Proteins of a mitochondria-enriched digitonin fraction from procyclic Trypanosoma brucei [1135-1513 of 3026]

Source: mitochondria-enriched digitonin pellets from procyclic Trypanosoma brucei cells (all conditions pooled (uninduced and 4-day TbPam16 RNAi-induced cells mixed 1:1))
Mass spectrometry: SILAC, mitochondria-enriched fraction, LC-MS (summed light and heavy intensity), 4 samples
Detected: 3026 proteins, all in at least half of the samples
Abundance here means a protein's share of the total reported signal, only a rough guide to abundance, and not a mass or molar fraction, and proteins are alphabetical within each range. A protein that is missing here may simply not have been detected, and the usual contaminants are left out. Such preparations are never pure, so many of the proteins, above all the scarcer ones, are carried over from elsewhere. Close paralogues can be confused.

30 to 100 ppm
Id,Name
ELO3,Fatty acid elongase 3
PBP1,PAB1-binding protein 1
PIFTC3,Intraflagellar transport protein 56 homolog
Tb05.5K5.150,"ras-like small GTPase, putative (TbSAR1)"
Tb09.v4.0009,"expression site-associated gene 4 (ESAG4) protein, putative,receptor-type adenylate cyclase, putative"
Tb10.v4.0248,EF-hand domain-containing protein
Tb11.v5.0489,"retrotransposon hot spot (RHS) protein, putative"
Tb11.v5.0616,"paraflagellar rod protein, putative"
Tb11.v5.0670,"retrotransposon hot spot (RHS) protein, putative"
Tb927.1.1330,Mitochondrial Editosome-like Complex TUTase (MEAT1)
TB927.1.1580,"cytochrome c oxidase assembly factor, putative,electron transport protein SCO1/2, putative"
Tb927.1.180,"retrotransposon hot spot protein 1 (RHS1), putative"
Tb927.1.2570,coatomer beta subunit (beta-coP)
TB927.1.2990,PROP1-like PPR domain-containing protein
TB927.1.3110,"soluble N-ethylmaleimide sensitive factor (NSF) attachment protein, putative"
TB927.1.4690,arginine N-methyltransferase (PRMT1)
TB927.1.5000,Uncharacterized protein
Tb927.10.10010,"60S acidic ribosomal protein, putative"
Tb927.10.10780,"hypothetical protein, conserved"
Tb927.10.10800,"palmitoyl acyltransferase 2, putative"
Tb927.10.11520,"hypothetical protein, conserved"
Tb927.10.12290,"UDP-Gal or UDP-GlcNAc-dependent glycosyltransferase, putative"
Tb927.10.1230,"hypothetical protein, conserved"
Tb927.10.12430,"hypothetical protein, conserved"
Tb927.10.12810,"cholinephosphate cytidylyltransferase A, putative"
Tb927.10.12930,"hypothetical protein, conserved"
Tb927.10.13040,"receptor-type adenylate cyclase GRESAG 4, putative,ESAG 4 (expression site-associated gene 4) protein, putative"
Tb927.10.13110,"dynein light chain, putative,dynein light chain 2B, cytoplasmic, putative,predicted dynein modulator,roadblock/LC7 family member"
Tb927.10.13280,"hypothetical protein, conserved"
Tb927.10.13620,"NADH-ubiquinone oxidoreductase complex I subunit,FT putative"
Tb927.10.13730,"60S ribosomal protein L7, putative"
Tb927.10.13850,"hypothetical protein, conserved"
Tb927.10.13860,GPI-anchor transamidase subunit 8 (GPI8)
Tb927.10.13960,flagellar protein PF20
Tb927.10.14090,"transporter, putative"
Tb927.10.14240,N-myristoyltransferase (NMT)
Tb927.10.14930,"zinc finger protein family member, putative (ZC3H39)"
Tb927.10.15270,"methionine aminopeptidase, putative,metallo- peptidase, Clan MG, Family M24"
Tb927.10.15360,"hypothetical protein, conserved"
Tb927.10.1560,"hypothetical protein, conserved"
Tb927.10.15660,"hypothetical protein, conserved"
Tb927.10.16100,"FK506-binding protein (FKBP)-type peptidyl-prolyl isomerase, putative"
Tb927.10.16150,"ATP-dependent zinc metallopeptidase, putative"
Tb927.10.16170,"potassium voltage-gated channel, putative"
Tb927.10.1890,"calpain, putative,cysteine peptidase, Clan CA, family C2, putative"
Tb927.10.1990,"major vault protein, putative (MVP)"
Tb927.10.2060,"hypothetical protein, conserved"
Tb927.10.2320,"hypothetical protein, conserved"
Tb927.10.2640,"intraflagellar transport protein IFT81, putative"
Tb927.10.2780,"DNA-directed RNA polymerase iii largest subunit,RNA polymerase III largest subunit (RPC160)"
Tb927.10.3040,"hypothetical protein, conserved"
Tb927.10.3430,"hypothetical protein, conserved"
Tb927.10.3560,"arginine N-methyltransferase, putative"
Tb927.10.380,mitochondrial RNA binding complex 1 subunit (PPR5)
Tb927.10.4220,"hypothetical protein, conserved"
Tb927.10.4690,"dynein light chain, putative"
Tb927.10.4980,"ubiquitin-like protein DSK2, putative (DSK2)"
Tb927.10.5140,"protein kinase, putative,mitogen-activated protein kinase 2, putative"
Tb927.10.5400,"hypothetical protein, conserved"
Tb927.10.5540,"hypothetical protein, conserved"
Tb927.10.5590,"protein phosphatase 2C, putative"
Tb927.10.6020,"hypothetical protein, conserved"
Tb927.10.6080,"proteasome beta 5 subunit, putative,proteasome beta 5 subunit (PRCE)"
Tb927.10.6200,"hypothetical protein, conserved"
Tb927.10.6260,"ATP-dependent DEAD/H RNA helicase, putative"
Tb927.10.6490,"hypothetical protein, conserved"
Tb927.10.650,
Tb927.10.6610,"chaperone protein DNAj, putative"
Tb927.10.6630,"ATP-dependent DEAD/H RNA helicase HEL64, putative (HEL64)"
Tb927.10.6870,"short-chain dehydrogenase, putative"
Tb927.10.7020,"acid phosphatase, putative"
Tb927.10.7060,"nucleoporin interacting component (NUP93), putative"
Tb927.10.7120,"hypothetical protein, conserved"
Tb927.10.7210,"hypothetical protein, conserved"
Tb927.10.7380,"hypothetical protein, conserved"
Tb927.10.760,"hypothetical protein, conserved"
Tb927.10.7880,"hypothetical protein, conserved"
Tb927.10.790,"vesicle-associated membrane protein, putative,synaptobrevin, putative (VAMP)"
Tb927.10.8170,"nuclear pore complex protein (NUP155), putative,nucleoporin, putative"
Tb927.10.8210,
Tb927.10.8320,cytochrome oxidase subunit IX (COXIX)
Tb927.10.840,"hypothetical protein, conserved"
Tb927.10.8410,"hypothetical protein, conserved"
Tb927.10.8830,"hypothetical protein, conserved"
Tb927.10.8890,"kinetoplast DNA-associated protein, putative"
Tb927.10.890,"kinesin, putative"
Tb927.10.8950,"kinetoplast DNA-associated protein, putative"
Tb927.10.9260,"hypothetical protein, conserved"
Tb927.10.9740,"proteasome regulatory ATPase subunit 6,19S proteasome regulatory subunit (RPT6)"
Tb927.10.9900,"ABC1 protein, putative"
Tb927.10.9910,"hypothetical protein, conserved"
Tb927.11.10020,"short-chain dehydrogenase, putative"
Tb927.11.10040,"hypothetical protein, conserved"
Tb927.11.10090,"hypothetical protein, conserved"
Tb927.11.10220,"hypothetical protein, conserved"
Tb927.11.10330,"hypothetical protein, conserved"
Tb927.11.10380,"hypothetical protein, conserved"
Tb927.11.10570,"hypothetical protein, conserved"
Tb927.11.10660,"hypothetical protein, conserved"
Tb927.11.10880,"hypothetical protein, conserved"
Tb927.11.11080,Nucleoporin (TbNup149)
Tb927.11.11290,"heat shock protein 70, putative"
Tb927.11.12240,"ubiquitin carboxyl-terminal hydrolase, putative,cysteine peptidase, Clan CA, family C19, putative"
Tb927.11.12500,"hypothetical protein, conserved"
Tb927.11.12540,"leucine-rich repeat protein (LRRP), putative"
Tb927.11.1260,"copper-transporting ATPase-like protein, putative"
Tb927.11.1290,"hypothetical protein, conserved"
Tb927.11.13220,phospholipid:diacylglycerol acyltransferase-like protein
Tb927.11.13360,"AAA ATPase, putative"
Tb927.11.13610,"hypothetical protein, conserved"
Tb927.11.13650,"cytochrome b5, putative (CYB5)"
Tb927.11.13670,"hypothetical protein, conserved"
Tb927.11.13740,"receptor-type adenylate cyclase GRESAG 4, putative"
Tb927.11.14170,"hypothetical protein, conserved"
Tb927.11.14380,kinetoplast polyadenylation/uridylation factor 2
Tb927.11.14700,"hypothetical protein, conserved"
Tb927.11.14910,"protein phosphatase 2C, putative"
Tb927.11.14960,"pumilio/PUF RNA binding protein 7, putative (PUF7)"
Tb927.11.15070,"hypothetical protein, conserved"
Tb927.11.15580,"hypothetical protein, conserved"
Tb927.11.15700,"hypothetical protein, conserved"
Tb927.11.15780,"hypothetical protein, conserved"
Tb927.11.16030,proteasome regulatory non-ATP-ase subunit 7 (RPN7)
Tb927.11.16110,"integrin alpha chain protein, putative"
Tb927.11.16740,"chaperone protein DNAj, putative"
Tb927.11.16870,"NADH dehydrogenase subunit NI8M, putative"
Tb927.11.16880,"leucine-rich repeat protein (LRRP), putative"
Tb927.11.17040,"expression site-associated gene (ESAG) protein, putative,expression site-associated gene 4 (ESAG4) protein, putative,receptor-type adenylate cyclase, putative"
Tb927.11.1740,intraflagellar transport protein IFT88 (IFT88)
Tb927.11.2010,"hypothetical protein, conserved"
Tb927.11.2190,"hypothetical protein, conserved"
Tb927.11.2270,"dynein intermediate chain IC140 (IDA7), putative"
Tb927.11.240,"hypothetical protein, conserved"
Tb927.11.2910,"phosphoglycerate mutase, putative (iPGAM)"
Tb927.11.3060,"hypothetical protein, conserved"
Tb927.11.3100,"hypothetical protein, conserved"
Tb927.11.3190,"hypothetical protein, conserved"
Tb927.11.3290,"hypothetical protein, conserved (p166)"
Tb927.11.330,Nucleoporin (TbMlp-1)
Tb927.11.3300,"hypothetical protein, conserved"
Tb927.11.3360,"hypothetical protein, conserved"
Tb927.11.3380,"Ran-binding protein 1, putative"
Tb927.11.3700,"hypothetical protein, conserved"
Tb927.11.3710,"hypothetical protein, conserved"
Tb927.11.3770,"hypothetical protein, conserved"
Tb927.11.3790,"hypothetical protein, conserved"
Tb927.11.3970,"hypothetical protein, conserved"
Tb927.11.4160,predicted C2 domain protein
Tb927.11.4490,"long-chain-fatty-acid-CoA ligase, putative,acyl-CoA synthetase, putative,fatty acid thiokinase (long chain), putative"
Tb927.11.460,predicted WD40 repeat protein
Tb927.11.4650,"hypothetical protein, conserved"
Tb927.11.4700,prostaglandin f synthase
Tb927.11.5060,"hypothetical protein, conserved"
Tb927.11.5300,"kinesin, putative,mitotic centromere-associated kinesin, putative (Kif13-3)"
Tb927.11.5680,"dynein light chain, putative"
Tb927.11.570,"hypothetical protein, conserved"
Tb927.11.6130,"S-phase kinase-associated protein, putative,Skp1 family protein, putative,Cyclin A/CDK2-associated protein,Cyclin A/CDK2- associated protein"
Tb927.11.6160,"eukaryotic release factor 3, putative (ERF3)"
Tb927.11.6170,"protein transport protein SEC31, putative,cytosolic coat protein, putative"
Tb927.11.6640,"cytochrome b5, putative (CYB5)"
Tb927.11.6810,"tubulin-tyrsoine ligase-like protein, putative (TTL)"
Tb927.11.6830,"hypothetical protein, conserved"
Tb927.11.7170,seryl-tRNA synthetase
Tb927.11.7240,dynein regulatory complex subunit (CMF70)
Tb927.11.7540,"electron-transfer-flavoprotein, alpha polypeptide, putative"
Tb927.11.7740,"dynein light chain, putative"
Tb927.11.8270,"hypothetical protein, conserved"
Tb927.11.8380,"NADPH--cytochrome p450 reductase, putative (CPR)"
Tb927.11.8450,"hypothetical protein, conserved"
Tb927.11.870,"hypothetical protein, conserved"
Tb927.11.8700,"hypothetical protein, conserved"
Tb927.11.8950,leucine rich repeat (TbLRRP1)
Tb927.11.8970,"ribose 5-phosphate isomerase, putative"
Tb927.11.9080,"hypothetical protein, conserved"
Tb927.11.9220,proteasome regulatory non-ATP-ase subunit 2 (RPN2)
Tb927.11.940,
Tb927.11.9560,"oxidoreductase, putative"
Tb927.11.9570,"hypothetical protein, conserved"
Tb927.11.9610,"eukaryotic translation initiation factor 3 subunit 2, putative (eIF-3 beta)"
Tb927.2.1180,"retrotransposon hot spot protein 3 (RHS3), putative"
Tb927.2.1210,"retrotransposon hot spot protein 4 (RHS4), putative"
Tb927.2.1330,"retrotransposon hot spot protein (RHS, pseudogene), putative,retrotransposon hot spot protein 6 (RHS6), degenerate"
Tb927.2.1860,mitochondrial RNA binding complex 1 subunit (MRB1860)
Tb927.2.2770,"hypothetical protein, conserved"
Tb927.2.4370,trypanothione synthetase (TRYS)
Tb927.2.4520,"hypothetical protein, conserved"
Tb927.2.470,"retrotransposon hot spot protein 4 (RHS4), putative"
Tb927.2.4810,"hypothetical protein, conserved"
Tb927.2.5020,"acyl-CoA oxidase, putative"
Tb927.2.560,"retrotransposon hot spot protein 4 (RHS4), putative"
Tb927.2.5930,"hypothetical protein, conserved"
Tb927.2.5970,"hypothetical protein, conserved"
Tb927.2.820,"retrotransposon hot spot protein (RHS, pseudogene), putative,retrotransposon hot spot protein 1 (RHS1), interrupted"
Tb927.3.1040,"hypothetical protein, conserved (pseudogene),hypothetical protein, conserved, interrupted"
Tb927.3.1200,"hypothetical protein, conserved"
Tb927.3.1350,"hypothetical protein, conserved"
Tb927.3.1670,"hypothetical protein, conserved"
Tb927.3.1700,"diacylglycerol acyltransferase, putative"
Tb927.3.1730,"hypothetical protein, conserved"
Tb927.3.1900,"hypothetical protein, conserved"
Tb927.3.1940,"hypothetical protein, conserved"
Tb927.3.2050,"hypothetical protein, conserved"
Tb927.3.2080,"hypothetical protein, conserved"
Tb927.3.2150,"protein phosphatase 2C, putative"
Tb927.3.2300,"hypothetical protein, conserved"
Tb927.3.2340,"peroxin-2,glycosome import protein (gim1) (PEX2)"
Tb927.3.3190,"serine/threonine-protein kinase, putative,protein kinase, putative"
Tb927.3.4160,"hypothetical protein, conserved"
Tb927.3.4420,"hypothetical protein, conserved"
Tb927.3.5010,"hypothetical protein, conserved"
Tb927.3.5130,"hypothetical protein, conserved"
Tb927.3.5180,"cofilin/actin depolymerizing factor, putative"
Tb927.3.5240,"hypothetical protein, conserved"
Tb927.3.5490,"flagellar transport protein, putative (PIFTB2)"
Tb927.3.5620,"hypothetical protein, conserved"
Tb927.3.800,"hypothetical protein, conserved"
Tb927.3.950,"hypothetical protein, conserved"
Tb927.4.1330,"DNA topoisomerase IB, large subunit"
Tb927.4.1660,"mitochondrial carrier protein, putative (MCP6)"
Tb927.4.1680,"ZFP family member, putative (ZC3H10)"
Tb927.4.1720,"nucleoside diphosphate kinase, putative"
Tb927.4.1760,"hypothetical protein, conserved"
Tb927.4.1850,"hypothetical protein, conserved"
Tb927.4.2320,"hypothetical protein, conserved"
Tb927.4.2360,"hypothetical protein, conserved"
Tb927.4.2600,"hypothetical protein, conserved"
Tb927.4.2930,"hypothetical protein, conserved"
Tb927.4.3510,"DNA-directed RNA polymerase subunit, putative"
Tb927.4.3890,"ATP-dependent RNA helicase, putative"
Tb927.4.4160,mitochondrial RNA binding protein (MRB4160)
Tb927.4.4600,"hypothetical protein, conserved"
Tb927.4.5040,"dihydrolipoamide dehydrogenase, putative"
Tb927.4.660,"hypothetical protein, conserved"
Tb927.4.760,"gamma-adaptin 1, putative,AP-1 adapter complex gamma subunit, putative"
Tb927.4.840,"hypothetical protein, conserved"
Tb927.5.1230,"hypothetical protein, conserved"
Tb927.5.1260,"hypothetical protein, conserved"
Tb927.5.1690,"hypothetical protein, conserved"
Tb927.5.1700,"replication Factor A 28 kDa subunit, putative"
Tb927.5.1730,Ecotin-like protein 4
Tb927.5.1930,"hypothetical protein, conserved"
Tb927.5.2070,"hypothetical protein, conserved"
Tb927.5.2100,"hypothetical protein, conserved"
Tb927.5.2250,"hypothetical protein, conserved"
Tb927.5.2260,"hypothetical protein, conserved"
Tb927.5.2270,"hypothetical protein, conserved"
Tb927.5.2320,"hypothetical protein, conserved"
Tb927.5.2380,"hydrolase, alpha/beta fold family, putative"
Tb927.5.2790,mitochondrial DNA polymerase beta-PAK (Pol beta-PAK)
Tb927.5.3110,"hypothetical protein, conserved"
Tb927.5.3340,"hypothetical protein, conserved"
Tb927.5.3450,"hypothetical protein, conserved"
Tb927.5.3510,"structural maintenance of chromosome 3 , putative (SMC3)"
Tb927.5.3560,"vesicle-associated membrane protein, putative,synaptobrevin, putative (VAMP)"
Tb927.5.3640,"hypothetical protein, conserved"
Tb927.5.3820,"aspartate carbamoyltransferase, putative"
Tb927.5.3970,"adenylate kinase, putative (ADKE)"
Tb927.5.4150,"hypothetical protein, conserved"
Tb927.5.4390,"hypothetical protein, conserved"
Tb927.5.920,"hypothetical protein, conserved"
Tb927.5.940,"NADH-dependent fumarate reductase, putative"
Tb927.5.980,"hypothetical protein, conserved"
Tb927.6.1250,"hypothetical protein, conserved"
Tb927.6.1770,"kinesin, putative"
Tb927.6.2060,histidyl-tRNA synthetase
Tb927.6.2080,"hypothetical protein, conserved"
Tb927.6.2390,"hypothetical protein, conserved"
Tb927.6.2510,"hypothetical protein, conserved"
Tb927.6.2600,"hypothetical protein, conserved"
Tb927.6.3610,"hypothetical protein, conserved"
Tb927.6.3670,"paraflagellar rod component, putative (PFC8)"
Tb927.6.3680,"hypothetical protein, conserved"
Tb927.6.3930,"hypothetical protein, conserved"
Tb927.6.4180,"hypothetical protein, conserved"
Tb927.6.4200,"hypothetical protein, conserved"
Tb927.6.4520,"hypothetical protein, conserved"
Tb927.6.4710,"calmodulin, putative"
Tb927.6.4970,"serine/arginine-rich protein specific kinase SRPK, putative,protein kinase, putative"
Tb927.6.5030,"leucine-rich repeat protein (LRRP), putative"
Tb927.6.5050,"V-type ATPase, C subunit, putative"
Tb927.6.600,"CCR4 associated factor, putative (CAF1)"
Tb927.6.630,"hypothetical protein, conserved"
Tb927.6.640,"kinetoplastid-specific phospho-protein phosphatase, putative"
Tb927.6.850,ccr4-not transcription complex subunit 2
Tb927.7.1130,"trypanothione/tryparedoxin dependent peroxidase 2,glutathione peroxidase-like 2 (TDPX2)"
Tb927.7.1280,"hypothetical protein, conserved"
Tb927.7.1290,"hypothetical protein, conserved"
Tb927.7.1310,"hypothetical protein, conserved"
Tb927.7.220,"CDP-diacylglycerol synthetase, putative"
Tb927.7.2400,"tyrosyl-tRNA synthetase, putative"
Tb927.7.2500,proteasome regulatory ATPase subunit 1
Tb927.7.2680,"zinc finger protein family member, putative (ZC3H22)"
Tb927.7.2790,"hypothetical protein, conserved"
Tb927.7.320,"hypothetical protein, conserved (TbRBP8)"
Tb927.7.3270,"hypothetical protein, conserved"
Tb927.7.3280,"translation initiation factor IF-2, putative"
Tb927.7.3370,"hypothetical protein, conserved"
Tb927.7.3510,"hypothetical protein, conserved"
Tb927.7.3890,"hypothetical protein, conserved"
Tb927.7.3920,"hypothetical protein, conserved"
Tb927.7.3950,"RNA-editing complex protein,RNA-editing 3 terminal uridylyl transferase 1,KRET1 (KRET1)"
Tb927.7.4420,"proteasome alpha 3 subunit, putative"
Tb927.7.4440,"hypothetical protein, conserved"
Tb927.7.4460,"hypothetical protein, conserved"
Tb927.7.4520,"hypothetical protein, conserved"
Tb927.7.4880,"hypothetical protein, conserved"
Tb927.7.4950,NAD(p)-dependent steroid dehydrogenase-like protein
Tb927.7.5130,"hypothetical protein, conserved"
Tb927.7.5660,"hypothetical protein, conserved"
Tb927.7.5790,"protein disulfide isomerase, putative"
Tb927.7.5840,"hypothetical protein, conserved"
Tb927.7.590,"hypothetical protein, conserved"
Tb927.7.6460,"FG-GAP repeat protein, putative,intergrin alpha chain protein, putative"
Tb927.7.650,"hypothetical protein, conserved"
Tb927.7.6930,"ATPase, putative"
Tb927.7.6990,"hypothetical protein, conserved"
Tb927.7.880,"RNA-binding protein, putative (RPB25)"
Tb927.7.910,"hypothetical protein, conserved"
Tb927.7.940,"protein kinase C substrate protein, heavy chain, putative,glucosidase II beta subunit, putative"
Tb927.8.1270,"hypothetical protein, conserved"
Tb927.8.1590,"ubiquitin-protein ligase, putative (upl3)"
Tb927.8.1880,"hypothetical protein, conserved"
Tb927.8.1980,"hypothetical protein, conserved"
Tb927.8.2240,Tryptophanyl-tRNA synthetase 2
Tb927.8.2280,"hypothetical protein, conserved"
Tb927.8.2310,"(H )-ATPase G subunit, putative"
Tb927.8.2470,"hypothetical protein, conserved"
Tb927.8.3110,"hypothetical protein, conserved"
Tb927.8.3950,"hypothetical protein, conserved"
Tb927.8.4230,"hypothetical protein, conserved"
Tb927.8.4450,"RNA-binding protein, putative (RBP11)"
Tb927.8.4500,"eukaryotic translation initation factor 4 gamma, putative"
Tb927.8.4910,"hypothetical protein, conserved"
Tb927.8.5220,"hypothetical protein, conserved"
Tb927.8.5230,"cyclophilin-type peptidyl-prolyl cis-trans isomerase, putative,PPIase, putative,rotamase, putative,cyclophilin, putative (PPIase)"
Tb927.8.5300,"hypothetical protein, conserved"
Tb927.8.5330,"tyrosyl/methionyl-tRNA synthetase, putative"
Tb927.8.5510,"apurinic/apyrimidinic endonuclease, putative"
Tb927.8.5560,"hypothetical protein, conserved"
Tb927.8.5660,"hypothetical protein, conserved"
Tb927.8.570,proteasome regulatory non-ATP-ase subunit 10
Tb927.8.580,"hypothetical protein, conserved"
Tb927.8.5830,"hypothetical protein, conserved"
Tb927.8.5880,"eukaryotic translation initiation factor 1A, putative"
Tb927.8.6410,"short-chain dehydrogenase, putative"
Tb927.8.7120,"squalene synthase, putative"
Tb927.8.7260,"kinetoplast-associated protein, putative"
Tb927.8.7350,"trans-sialidase, putative,neuraminidase, putative"
Tb927.8.8120,"hypothetical protein, conserved"
Tb927.8.820,"hypothetical protein, conserved"
Tb927.8.990,"RNA-binding protein, putative (RBP33)"
Tb927.9.10100,"hypothetical protein, conserved"
Tb927.9.10250,small nuclear ribonucleoprotein Sm-F (Sm-F)
Tb927.9.11120,"hypothetical protein, conserved"
Tb927.9.11140,"hypothetical protein, conserved"
Tb927.9.11150,"hypothetical protein, conserved"
Tb927.9.11260,"nucleoside diphosphate kinase, putative"
Tb927.9.11660,"hypothetical protein, conserved"
Tb927.9.11850,"structural maintenance of chromosome 1, putative (SMC1)"
Tb927.9.11880,"hypothetical protein, conserved"
Tb927.9.13040,"hypothetical protein, conserved"
Tb927.9.13380,"phosphoinositide-binding protein, putative"
Tb927.9.14480,"dynein-associated protein, putative"
Tb927.9.15010,"hypothetical protein, conserved"
Tb927.9.1520,"hypothetical protein, conserved"
Tb927.9.15240,"hypothetical protein, conserved"
Tb927.9.1590,"hypothetical protein, conserved"
Tb927.9.1720,"peroxisomal membrane protein 4, putative"
Tb927.9.1750,"hypothetical protein, conserved"
Tb927.9.1880,"hypothetical protein, conserved"
Tb927.9.2670,"engulfment and cell motility domain 2, putative"
Tb927.9.3760,"poly(A) export protein, putative (TbGLE2)"
Tb927.9.6380,"hypothetical protein, conserved"
Tb927.9.6460,"hypothetical protein, conserved"
Tb927.9.7080,"hypothetical protein, conserved"
Tb927.9.7110,unspecified product
Tb927.9.8260,"rhomboid-like protein,serine peptidase, Clan S- , family S54, putative"
Tb927.9.8680,"cytochrome c oxidase assembly factor, putative"
Tb927.9.9080,"hypothetical protein, conserved"